Drosophila melanogaster Dmel\CG13097 U3 small nucleolar ribonucleoprotein protein MPP10 [Q9VLK1]

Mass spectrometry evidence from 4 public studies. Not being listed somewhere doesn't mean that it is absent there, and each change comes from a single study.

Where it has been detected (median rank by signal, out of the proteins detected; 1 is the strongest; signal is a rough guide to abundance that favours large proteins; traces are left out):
larva | rank 2900 of 5000 (1 study)
prepupa | rank 3700 of 6900 (1 study)

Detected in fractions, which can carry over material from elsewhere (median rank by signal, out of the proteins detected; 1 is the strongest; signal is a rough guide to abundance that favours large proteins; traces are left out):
L2-4 cells, final pellet | rank 260 of 3300 (1 study)
Kc167 cells, nucleus | rank 980 of 3600 (1 study)

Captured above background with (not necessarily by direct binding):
oligo-dT polyA+ RNA pull-downs from Drosophila S2 cells; formaldehyde crosslinked vs non-crosslinked: 9.5-fold (n=3)